TYR, Tyrosinase in Homo sapiens

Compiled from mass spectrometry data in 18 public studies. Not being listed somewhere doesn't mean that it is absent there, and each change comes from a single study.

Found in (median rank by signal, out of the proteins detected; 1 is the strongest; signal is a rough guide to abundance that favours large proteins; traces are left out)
* retinal pigment epithelium [rank 290 of 7100 (1 study)]
* MNT-1 cells [rank 1100 of 5800 (2 studies, 620 to 1700)]
* 92-1 cells [rank 820 of 2900 (1 study)]
* iPSC-derived retinal pigment epithelium [rank 1300 of 7600 (1 study)]
* OMM2.5 cells [rank 1100 of 3400 (1 study)]
* UPMD2 cells [rank 1400 of 3200 (1 study)]
* melanoma [rank 2800 of 7400 (2 studies, 1200 to 4300)]
* WM239A cells [rank 2900 of 7200 (1 study)]
* MEL202 R625G-DEG cells [rank 3200 of 7900 (1 study)]
* SK-MEL-239 cells [rank 2500 of 4700 (1 study)]
* K029A cells [rank 3700 of 6600 (1 study)]
* SK-MEL-28 cells [rank 6200 of 11000 (1 study)]
* LS180 cells [rank 7400 of 11000 (1 study)]

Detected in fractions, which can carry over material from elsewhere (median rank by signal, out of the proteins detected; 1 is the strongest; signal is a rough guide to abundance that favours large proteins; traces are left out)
* SH-SY5Y cells, extracellular neuromelanin-like granules [rank 27 of 1900 (1 study)]

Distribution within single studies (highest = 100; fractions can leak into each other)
* skin cancer cell lines 100, upper aerodigestive tract cancer cell lines 30, thyroid cancer cells 18, lung cancer cell lines 14, down to bone cancer cell lines 7
* SH-4 cells 100, SK-MEL-3 cells 51, SK-MEL-1 cells 45, G-361 cells 13, down to RPMI-7951 cells 4
* TMD5 cells 100, MOLT-13 cells 29, COG-LL-317 cells 29, DND-41 cells 29, down to COG-LL-332h cells 11

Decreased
* human K029A melanoma cells; chronic BRAF-inhibitor resistant vs parental, both DMSO-treated: 15-fold (n=3)
* human induced pluripotent stem cell-derived retinal pigment epithelium monolayers; 12 h after enzymatic dissociation vs undissociated monolayer: 1.6-fold (n=3)
* human induced pluripotent stem cell-derived retinal pigment epithelium monolayers; 48 h after enzymatic dissociation vs undissociated monolayer: 2.7-fold (n=3)

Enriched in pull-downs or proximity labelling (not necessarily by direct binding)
* streptavidin pull-downs from human cells with doxycycline-induced NRAS Q61R expression after 14 days of senescence induction; 673A-MA probe pull-down vs DMSO no-probe control: quantified only in 673A-MA probe (n=4)